# Rhizobium favelukesii LPU83_3621 (ABC transporter substrate-binding protein)

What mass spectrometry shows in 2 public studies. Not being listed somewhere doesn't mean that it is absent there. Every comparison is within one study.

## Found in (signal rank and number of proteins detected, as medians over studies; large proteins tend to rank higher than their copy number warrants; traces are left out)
• cultured cells: no. 21 of 3300 (1 study)

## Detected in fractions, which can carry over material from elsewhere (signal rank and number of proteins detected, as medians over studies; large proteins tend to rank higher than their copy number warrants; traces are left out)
• cultured cells, culture medium: no. 22 of 1000 (1 study)
• cultured cells, cytosol: no. 270 of 1800 (1 study)